Title: ARB2A Cotranscriptional regulator ARB2A in Homo sapiens

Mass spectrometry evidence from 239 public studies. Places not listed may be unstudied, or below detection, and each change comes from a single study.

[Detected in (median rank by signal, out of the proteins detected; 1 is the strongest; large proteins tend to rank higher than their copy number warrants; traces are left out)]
- skeletal muscle fibers	no. 1100 of 3200 (1 study)
- MAST109 cells	no. 2300 of 8700 (1 study)
- Mast97 cells	no. 2700 of 8700 (1 study)
- KCNR cells	no. 2800 of 8700 (1 study)
- dentate gyrus	no. 2200 of 4900 (1 study)
- LNCaP AI cells	no. 2600 of 6700 (1 study)
- THP-1 macrophages (Homo sapiens with Vaccinia virus)	no. 2800 of 7200 (1 study)
- dermal fibroblasts	no. 2600 of 5800 (3 studies, 2300 to 3100)
- choroid plexus organoids	no. 2700 of 6300 (1 study)
- SK-MEL-28 cells	no. 3500 of 11000 (1 study)
- neurons	no. 2600 of 5800 (1 study)
- T47D cells	no. 2500 of 5600 (1 study)
- iPSC-derived dopaminergic neurons	no. 3200 of 8800 (1 study)
- bone marrow mesenchymal stem cells	no. 2900 of 7100 (1 study)
- giant cell tumor of bone cells	no. 2900 of 7000 (1 study)
- double-positive cells	no. 2600 of 5800 (1 study)
- fibroblasts (Homo sapiens with Murine respirovirus)	no. 3000 of 7300 (1 study)
- LS180 cells	no. 3700 of 11000 (1 study)
- synovial membrane	no. 3000 of 7000 (1 study)
- osteoblasts	no. 3000 of 7100 (1 study)
- Flp-In T-REx 293 cells	no. 3300 of 8300 (1 study)
- Merkel cell carcinoma xenograft tumor (Homo sapiens with Mus musculus)	no. 3800 of 11000 (1 study)
- osteosarcoma cells	no. 3100 of 7100 (1 study)
- MFM223 and MDA-MB-231 cells	no. 3200 of 6900 (1 study)
- HUVEC	no. 3700 of 8900 (2 studies, 3600 to 3800)
- skin tumor	no. 3100 of 6500 (1 study)
- DAOY cells	no. 3300 of 7000 (1 study)
- THP-1 macrophages	no. 3100 of 6300 (2 studies, 2800 to 3500)
- fibroblasts (Homo sapiens with human cytomegalovirus)	no. 3200 of 6600 (1 study)
- articular chondrocytes	no. 3400 of 7200 (1 study)
- 1321N1 cells	no. 4200 of 11000 (1 study)
- melanoma cells	no. 3500 of 7400 (1 study)
- blood neutrophils	no. 2900 of 5000 (1 study)
- medulloblastoma tumor	no. 3700 of 8300 (1 study)
- medulloblastoma	no. 3600 of 7700 (2 studies, 3500 to 3700)
- Hs 578T cells	no. 3000 of 5500 (1 study)
- 1BR3-hTERT cells	no. 3500 of 7400 (1 study)
- RC-K8 cells	no. 3600 of 7800 (1 study)
- A549-ACE2 cells (Homo sapiens with Severe acute respiratory syndrome coronavirus 2)	no. 3300 of 6300 (1 study)
- lung endothelial cells	no. 3800 of 8500 (1 study)
- HFFF-TERT fibroblasts	no. 3400 of 6900 (2 studies, 3400 to 3500)
- HFF-1 cells	no. 3500 of 7200 (2 studies, 3100 to 3900)
- HFFF-TERT fibroblasts (Homo sapiens with Vaccinia virus)	no. 3500 of 6900 (2 studies, 3400 to 3500)
- A549-ACE2 cells	no. 3300 of 6300 (1 study)
- mesangial cells	no. 3500 of 6800 (1 study)
- bone marrow plasma cells	no. 2700 of 3900 (1 study)
- mesenchymal stem cells	no. 3700 of 7500 (1 study)
- aortic endothelial cells	no. 3900 of 8600 (1 study)
- adrenal gland	no. 3500 of 6900 (2 studies, 2900 to 4200)
- OPM-2 cells	no. 3800 of 8100 (1 study)
- iPSC-derived neuronal cells	no. 3700 of 7600 (1 study)
- SH-SY5Y cells	no. 3900 of 8400 (9 studies, middle half 3300 to 4600)
- peripheral blood mononuclear cells	no. 3400 of 6300 (3 studies, 3200 to 4500)
- A549-hACE2 cells	no. 3500 of 6700 (1 study)
- cultured breast cell line	no. 3600 of 6900 (1 study)
- LM2 cells	no. 3700 of 7400 (1 study)
- TIG-3 cells	no. 3500 of 6700 (1 study)
- glioblastoma cells	no. 4100 of 8700 (2 studies, 3700 to 4500)
- A549-hACE2 cells (Homo sapiens with Severe acute respiratory syndrome coronavirus 2)	no. 3600 of 6700 (1 study)
- brain endothelial cells	no. 4000 of 8500 (1 study)
- blood outgrowth endothelial cells	no. 4000 of 8300 (1 study)
- leukemic stem/progenitor cells	no. 3900 of 7800 (1 study)
- mobilized peripheral blood CD34+ cells	no. 4000 of 8300 (1 study)
- iPSC-derived midbrain progenitor cells	no. 3600 of 6700 (1 study)
- liver endothelial cells	no. 4100 of 8400 (1 study)
- pancreatic tumor	no. 4000 of 8200 (2 studies, 3900 to 4200)
- kidney tubular epithelial cells	no. 4300 of 9200 (1 study)
- kidney endothelial cells	no. 4100 of 8500 (1 study)
- pancreatic neuroendocrine neoplasm	no. 3700 of 7000 (1 study)
- CD34+ hematopoietic stem/progenitor cells	no. 3700 of 7000 (1 study)
- Ishikawa cells	no. 3700 of 6800 (1 study)
- cortical organoids	no. 3100 of 4800 (1 study)
- ARPE-19 cells	no. 4100 of 8300 (1 study)
- Ewing sarcoma cells	no. 3900 of 7300 (1 study)
- foreskin fibroblasts	no. 3900 of 7200 (1 study)
- brain organoids (Homo sapiens with Oropouche virus)	no. 3300 of 5200 (1 study)
- HFF-1 cells (Homo sapiens with Human betaherpesvirus 5)	no. 3200 of 5100 (1 study)
- HEK293 cells	no. 4100 of 8200 (11 studies, middle half 3000 to 4700)
- telencephalic organoids	no. 3500 of 5900 (1 study)
- neural stem cells	no. 4200 of 8400 (2 studies, 3900 to 4500)
- breast tumor	no. 3100 of 4600 (1 study)
- HCT116 cells	no. 4100 of 7800 (7 studies, 3500 to 5300)
- skin	no. 3300 of 5200 (1 study)
- memory T cells	no. 3400 of 5500 (1 study)
- dermal microvascular endothelial cells	no. 3700 of 6500 (1 study)
- lentoid bodies	no. 4400 of 8700 (1 study)
- iPSC-derived cardiomyocytes	no. 4900 of 11000 (1 study)
- embryoid bodies	no. 4000 of 7200 (1 study)
- A375 cells	no. 4200 of 8000 (4 studies, 3800 to 5400)
- HFFF-TERT fibroblasts (Homo sapiens with human cytomegalovirus)	no. 3600 of 5800 (1 study)
- SK-BR-3 cells	no. 3500 of 5600 (1 study)
- urothelial cells	no. 4100 of 7500 (1 study)
- SUM159PT cells	no. 3700 of 6000 (2 studies, 3300 to 4000)
- cardiac endothelial cells	no. 4400 of 8400 (1 study)
- naive T cells	no. 3500 of 5400 (1 study)
- Jurkat cells	no. 4100 of 7500 (7 studies, 3300 to 4900)
- urothelial cells (Homo sapiens with BK polyomavirus)	no. 4100 of 7500 (1 study)
- K562 cells	no. 4100 of 7400 (4 studies, 2800 to 5100)
- neural progenitor cells	no. 3900 of 6500 (2 studies, 2700 to 5000)
- MM.1S cells	no. 4200 of 7600 (2 studies, 4000 to 4400)
- HT-29 cells	no. 4700 of 9400 (2 studies, 3900 to 5500)
- cerebral organoids	no. 4000 of 6800 (3 studies, 3700 to 4200)
- Calu-3 cells	no. 4200 of 7400 (2 studies, 4100 to 4300)
- anterior lens capsule	no. 3600 of 5500 (1 study)
- LNCaP cells	no. 4000 of 6600 (3 studies, 2700 to 4700)
- pancreatic cancer cells	no. 4100 of 7000 (2 studies, 4100 to 4200)
- MDA-MB-231-LM2 cells	no. 3700 of 5600 (1 study)
- HepG2 cells	no. 4500 of 8200 (7 studies, 4000 to 5100)
- U2OS cells	no. 4300 of 7600 (7 studies, 2700 to 5000)
- T-ALL cells	no. 4300 of 7500 (1 study)
- MDA-MB-231 cells	no. 3800 of 5700 (5 studies, 2300 to 6500)
- D283 Med cells	no. 4900 of 9600 (1 study)
- BT-549 cells	no. 4400 of 7500 (1 study)
- lymphoma cell lines	no. 4800 of 9100 (1 study)
- Calu-3 cells (Homo sapiens with Severe acute respiratory syndrome coronavirus 2)	no. 4400 of 7400 (3 studies, 4200 to 4500)
- OVCAR-3 cells	no. 4800 of 8700 (2 studies, 4200 to 5300)
- MDA-MB-468 cells	no. 4700 of 8200 (2 studies, 3700 to 5700)
- renal proximal tubular epithelial cells	no. 4500 of 7500 (1 study)
- GAMG cells	no. 4300 of 7000 (2 studies, 3900 to 4700)
- CD4+ T cells	no. 4600 of 7700 (2 studies, 4000 to 5100)
- induced pluripotent stem cells	no. 4800 of 8400 (2 studies, 4600 to 4900)
- MCF10A cells	no. 4400 of 7200 (3 studies, 3300 to 4700)
- fibroblasts (Homo sapiens with Human betaherpesvirus 5)	no. 4300 of 6900 (1 study)
- A549 cells	no. 4700 of 8200 (5 studies, 3400 to 5400)
- liver	no. 4500 of 7500 (2 studies, 4300 to 4700)
- NCI-H1568 cells	no. 4400 of 7200 (1 study)
- cervical squamous cell carcinoma cells	no. 4200 of 6300 (1 study)
- SK-MEL-147 cells	no. 4700 of 8000 (1 study)
- A375R cells	no. 3900 of 5600 (1 study)
- MCF7 and T47D cells	no. 4500 of 7400 (1 study)
- MCF7 cells	no. 4600 of 7800 (6 studies, 2600 to 5300)
- iPSC-derived neural cells	no. 4800 of 8300 (1 study)
- BLM cells	no. 4600 of 7700 (1 study)
- DLD-1 cells	no. 5100 of 9300 (2 studies, 4000 to 6200)
- PEO1 cells	no. 4200 of 6300 (1 study)
- renal proximal tubular epithelial cells (Homo sapiens with BK polyomavirus)	no. 4600 of 7500 (1 study)
- MV4-11 cells	no. 4800 of 8100 (2 studies, 4500 to 5000)
- THP-1 cells	no. 4500 of 7100 (1 study)
- iPSC-derived astrocytes (Homo sapiens with JC polyomavirus)	no. 4600 of 7600 (1 study)
- colorectal tumor	no. 5300 of 10000 (1 study)
- kidney tubulointerstitium	no. 4400 of 6800 (1 study)
- pancreas	no. 4200 of 6200 (1 study)
- PSN1 cells	no. 5000 of 8900 (1 study)
- pancreatic islets	no. 4500 of 6900 (1 study)
- thoracic aorta	no. 4400 of 6800 (1 study)
- embryonic stem cells	no. 5200 of 9300 (2 studies, 4700 to 5700)
- HT-1080 cells	no. 5000 of 8500 (2 studies, 4500 to 5400)
- iPSC-derived retinal pigment epithelium	no. 4700 of 7600 (1 study)
- U937 cells	no. 4600 of 7300 (1 study)
- prostate cancer cells	no. 5300 of 9600 (1 study)
- LPS141 cells	no. 4900 of 8200 (1 study)
- iPSC-derived neurons	no. 4900 of 8100 (3 studies, 3900 to 5000)
- Caco-2 cells	no. 4700 of 7400 (1 study)
- iPSC-derived macrophages	no. 5200 of 9100 (1 study)
- WM239A cells	no. 4600 of 7100 (1 study)
- MIA PaCa-2 cells	no. 4600 of 7000 (3 studies, 4200 to 6000)
- endothelial colony forming cells	no. 5000 of 8300 (1 study)
- Huh7 cells	no. 5600 of 10000 (2 studies, 4300 to 6800)
- liver metastasis	no. 4600 of 7000 (1 study)
- TT cells	no. 4900 of 8100 (1 study)
- HMy2.C1R cells	no. 4800 of 7700 (1 study)
- PANC-1 cells	no. 5000 of 8200 (2 studies, 4500 to 5500)
- fibroblasts	no. 4700 of 7300 (3 studies, 3000 to 5100)
- HFFF-TERT fibroblasts (Homo sapiens with Human betaherpesvirus 5)	no. 4600 of 7000 (2 studies, 4100 to 5100)
- Caco-2 cells (Homo sapiens with Severe acute respiratory syndrome coronavirus 2)	no. 4800 of 7400 (1 study)
- PC-3 cells	no. 5100 of 8300 (2 studies, 4200 to 5900)
- prostate cancer organoids	no. 4700 of 7100 (1 study)
- LP-1 cells	no. 5100 of 8100 (1 study)
- A549 cells (Homo sapiens with Influenza A virus)	no. 5300 of 8800 (2 studies, 4900 to 5800)
- SK-MEL-2 cells	no. 5100 of 8000 (1 study)
- TEX cells	no. 4700 of 6800 (1 study)
- HEK293T cells	no. 5500 of 9100 (4 studies, 4500 to 5600)
- NCI-H2030 cells	no. 5100 of 7900 (1 study)
- BE(2)-C cells	no. 4900 of 7400 (1 study)
- HEK293 Flp-In cells	no. 5400 of 8400 (1 study)
- OV231 cells	no. 4900 of 7200 (1 study)
- placenta barrier model	no. 4900 of 7000 (1 study)
- cholangiocytes	no. 5100 of 7500 (1 study)
- lung	no. 5800 of 9800 (2 studies, 5800 to 5900)
- HAP1 cells	no. 5600 of 9000 (2 studies, 5400 to 5800)
- induced neurons	no. 5200 of 7600 (3 studies, 4000 to 6400)
- KYSE-270 cells	no. 5500 of 8300 (1 study)
- prefrontal cortex	no. 5600 of 8500 (1 study)
- SNU-C5 cells	no. 5400 of 8000 (1 study)
- Flp-In 293 cells	no. 5300 of 7700 (1 study)
- SNU-C5 cells (Homo sapiens with Escherichia coli)	no. 5800 of 9100 (1 study)
- IMR-90 cells	no. 5700 of 8500 (1 study)
- SW480 cells	no. 5700 of 8500 (1 study)
- SW1463 cells	no. 5800 of 8600 (1 study)
- cultured cancer cells	no. 5700 of 8300 (1 study)
- NCI-H929 cells	no. 5800 of 8500 (1 study)
- T-REx-293 cells	no. 6100 of 8900 (1 study)

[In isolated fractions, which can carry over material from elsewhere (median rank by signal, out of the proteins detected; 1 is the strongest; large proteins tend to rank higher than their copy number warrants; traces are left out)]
- glioblastoma cells, mitochondria-associated membranes	no. 1400 of 7500 (1 study)
- A549 cells, early endosomes (Homo sapiens with Influenza A virus)	no. 2000 of 7400 (1 study)

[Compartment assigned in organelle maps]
- cytosol	U2OS cells
- nucleus	SGBS adipocytes

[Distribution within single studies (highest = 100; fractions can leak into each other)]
- MCF7 cells 100, LCC2 cells 80, SK-BR-3 cells 72, HCC1569 cells 51, down to HCC1937 cells 39
- T47D cells 100, MCF7 cells 80, HCC1419 cells 77, SUM149PT cells 66, down to HCC38 cells 47
- SUM185PE cells 100, MDA-MB-453 cells 70, BT-549 cells 68, MDA-MB-231 cells 61, down to HCC1937 cells 39
- foreskin fibroblasts 100, embryoid bodies 83, embryonic stem cells 48
- Jurkat cells 100, SK-N-AS cells 98, CAL-33 cells 53, HEK293T cells 47
- SNU-182 cells 100, SNU-387 cells 44, HepG2 cells 34, HLF cells 19, down to PLC/PRF/5 cells 4
- U2OS cells 100, LNCaP cells 73, Jurkat cells 47, GAMG cells 36, down to RKO cells 5
- SNU-182 cells 100, SNU-387 cells 44, HepG2 cells 34, PH5CH-LTm cells 27, down to PLC/PRF/5 cells 4
- fractions of neural stem cells: nucleus 100, whole 34, cytosol 31
- NOMO-1 cells 100, MOLM-16 cells 44, K562 cells 43

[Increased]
- human ASC/TERT1 adipose-derived mesenchymal stem cells carrying an empty vector; osteogenic induction for 14 days vs growth medium (day 0), mock control cells: 1.7-fold (n=3)
- embryoid bodies differentiated from human hi12 iPSCs vs human hi12 induced pluripotent stem cells; embryoid bodies vs iPSCs: 1.6-fold (n=3)
- embryoid bodies differentiated from human H9 embryonic stem cells vs human H9 embryonic stem cells; embryoid body differentiation vs undifferentiated stem cells: 1.6-fold (n=3)
- human HEK293T cells; MLN4924 (2 µM, 24 h) vs DMSO: 1.6-fold (n=3)
- human HEK293T cells; chronic heat stress 39 °C for 4 days vs 37 °C, wild type: 1.6-fold (n=3)
- human HEK293T cells; chronic heat stress 39 °C for 4 days vs 37 °C, Hsp90α knockout: 1.6-fold (n=3)
- human hiPSC-derived Ngn2-induced neurons vs human hiPSCs; Ngn2-induced neurons (18 days) vs hiPSCs: 4.6-fold (n=2)
- H9 human embryonic stem cells differentiating into induced neurons by NGN2 induction; day 2 vs day 0 of neuronal differentiation: 1.6-fold (n=2)
- H9 human embryonic stem cells differentiating into induced neurons by NGN2 induction; day 4 vs day 0 of neuronal differentiation: 2.8-fold (n=2)
- H9 human embryonic stem cells differentiating into induced neurons by NGN2 induction; day 6 vs day 0 of neuronal differentiation: 2.9-fold (n=2)
- H9 human embryonic stem cells differentiating into induced neurons by NGN2 induction; day 8 vs day 0 of neuronal differentiation: 2.6-fold (n=2); this study has 2 more such comparisons
- human iPSC-derived cells carrying doxycycline-inducible NGN2, cultured feeder-free; day 7 of neuronal induction vs undifferentiated iPSCs: 2.3-fold (n=3)
- human iPSC-derived cells carrying doxycycline-inducible NGN2, cultured feeder-free; day 14 of neuronal induction vs undifferentiated iPSCs: 2-fold (n=3)
- human KOLF2.1J iPSCs differentiated into neurons in culture; day 3 of neuronal differentiation vs undifferentiated iPSCs: 2-fold (n=5)
- human KOLF2.1J iPSCs differentiated into neurons in culture; day 7 of neuronal differentiation vs undifferentiated iPSCs: 2.2-fold (n=5)
- human KOLF2.1J iPSCs differentiated into neurons in culture; day 10 of neuronal differentiation vs undifferentiated iPSCs: 2.4-fold (n=5)
- human KOLF2.1J iPSCs differentiated into neurons in culture; day 14 of neuronal differentiation vs undifferentiated iPSCs: 3-fold (n=5); this study has 2 more such comparisons
- human LUHMES cells differentiated towards neurons in culture; day 15 of differentiation vs day 0, wild type: quantified only in WT day 15 (n=3)
- human MCF7 breast cancer cells; STARD7 shRNA knockdown vs control shRNA: 2.1-fold (n=3)
- human MCF7 breast cancer cells; long-term estrogen deprivation vs parental regular medium: 1.9-fold (n=3)
- human ReNcell neural stem cells differentiated into neurons; day 3 vs day 0 of neuronal induction, 2D culture: 1.6-fold (n=2)
- human ReNcell neural stem cells differentiated into neurons; day 8 vs day 0 of neuronal induction, 2D culture: 1.6-fold (n=2)
- human SH-SY5Y neuroblastoma cells; differentiated vs undifferentiated, wild type: 1.6-fold (n=3)
- human SU-DHL-6 diffuse large B cell lymphoma cells; EZH2 inhibitor vs DMSO: 1.5-fold (n=4)
- human SU-DHL-6 diffuse large B cell lymphoma cells; DOT1L inhibitor plus EZH2 inhibitor vs DMSO: 1.9-fold (n=4)
- human naive pluripotent stem cells differentiated in 2D culture toward trophectoderm; 2% DMSO vs N2B27 medium without DMSO: 2.2-fold

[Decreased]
- human A549 cells; NS1 G184R vs NS1 G184 virus (dsRNA-binding mutant, F103/M106 background): quantified only in dsRBD mutant FM G184 (n=6)
- human A673 Ewing sarcoma cells with doxycycline-inducible EWSR1-FLI1 shRNA; doxycycline-induced EWSR1-FLI1 knockdown vs untreated: 2.1-fold (n=3)
- primary B cells isolated from human peripheral blood and cultured; EBV infection (2 days) vs uninfected: 1.6-fold (n=3)
- primary B cells isolated from human peripheral blood and cultured; EBV infection (4 days) vs uninfected: 3-fold (n=3)
- primary B cells isolated from human peripheral blood and cultured; EBV infection (7 days) vs uninfected: 3.2-fold (n=3)
- primary B cells isolated from human peripheral blood and cultured; EBV infection (14 days) vs uninfected: 3.3-fold (n=3)
- primary B cells isolated from human peripheral blood and cultured; EBV infection (28 days) vs uninfected: 2.9-fold (n=3)
- human Calu-3 lung adenocarcinoma cells; alpha variant SARS-CoV-2 (7 days) vs not infected: 1.4-fold (n=3)
- FACS-sorted erythroid cells from in vitro differentiation of human CD34+ hematopoietic stem and progenitor cells; polychromatophilic stage vs late basophilic stage: 1.9-fold (n=4)
- laser-microdissected epithelial cells from human fallopian tube lesions and high-grade serous carcinoma; invasive carcinoma vs FOXJ1-negative epithelium: 1.5-fold (n=6)
- human HCT116 colorectal cancer cells; BRG1 knockout after 8 months vs early time point: 1.4-fold (n=2)
- human HEK293T cells; NDUFA8 knockout vs wild type: 2-fold (n=3)
- human HFF-1 foreskin fibroblasts; HCMV infection (72 h) vs mock, in wild-type cells: 1.6-fold (n=4)
- human induced pluripotent stem cells 201B7 vs human dermal fibroblasts HDF1388 in culture; iPSC 201B7 vs parental dermal fibroblasts: 2.5-fold (n=3)
- human Ff-I01 iPSCs differentiated into hepatocyte-like cells in 2D culture; day 17 of differentiation vs day 0 iPSCs: 1.6-fold (n=2)
- human Ff-I01 iPSCs differentiated into hepatocyte-like cells in 2D culture; day 21 of differentiation vs day 0 iPSCs: 2.1-fold (n=3)
- human SEM B-cell acute lymphoblastic leukemia cells carrying an auxin-inducible degron on CTCF; CTCF degradation by IAA (24 h) vs untreated: 1.7-fold (n=3)
- human SEM B-cell acute lymphoblastic leukemia cells carrying an auxin-inducible degron on CTCF; CTCF degradation by IAA (48 h) vs untreated: 2.2-fold (n=3)
- in vitro differentiated human SGBS adipocytes; 10 µM TBBPA vs DMSO (8 days): 1.6-fold (n=4)
- human SH-SY5Y neuroblastoma cells; FT671 vs DMSO, undifferentiated: 1.7-fold (n=3)
- human SW620 colorectal adenocarcinoma cells vs human SW480 colorectal adenocarcinoma cells; SW620 vs SW480 cells: 5.4-fold (n=3)
- human THP-1 cells; Semliki Forest virus infection vs mock: 1.8-fold (n=4)

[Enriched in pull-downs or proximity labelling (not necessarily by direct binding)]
- streptavidin BioID pull-downs from human Flp-In T-REx 293 cells; FlagBirA*-FBXO38 BioID vs FlagBirA* alone: 290-fold (n=2)
- anti-GFP pull-downs from human K562 cells; GFP-USP7 pull-down vs GFP alone: quantified only in GFP-USP7 (n=3)
- anti-GFP pull-downs from human MDA-MB-231 breast cancer cells stably expressing GFP or GFP-PRICKLE1; GFP-PRICKLE1 pull-down vs GFP alone: quantified only in GFP-PRICKLE1 (n=2)

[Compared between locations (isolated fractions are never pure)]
- Homo sapiens A549 cells; late vs early endosomes, infected without amphotericin B: 1.5-fold lower (n=3)
- Homo sapiens; fibroblasts vs iPSCs: 1.9-fold higher (n=3)
- Homo sapiens; foreskin fibroblasts vs H9 embryonic stem cells: 1.9-fold higher (n=3)
- Homo sapiens HEK293F cells; nuclear fraction vs cytoplasmic fraction: 2-fold higher (n=4)
- Homo sapiens; HepG2 cells vs PH5CH hepatocytes: 1.7-fold higher (n=3)
- human neural stem cells; nucleus vs whole cell input: 2.9-fold higher (n=4)
- human neural stem cells; nucleus vs cytosol: 3.1-fold higher (n=4)

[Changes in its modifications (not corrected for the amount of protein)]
- K226 acetylation (Q8WUF8): human HAP1 cells; HDAC3 knockout with catalytically inactive HDAC3 vs wild type: 1.9-fold higher (n=3)
- S219 phosphorylation (Q8WUF8): human 59M ovarian cancer cells; CT45 siRNA vs control siRNA, untreated: 1.9-fold lower (n=4)
- Y108 and/or Y110 phosphorylation (Q8WUF8): differentiated human SGBS adipocytes at day 12; 2 µM rosiglitazone vs solvent control: 2.6-fold lower (n=4)
- Y108 and/or Y110 phosphorylation (Q8WUF8): differentiated human SGBS adipocytes at day 12 vs human SGBS preadipocytes; differentiated adipocytes (solvent) vs preadipocytes: 4.4-fold higher (n=4)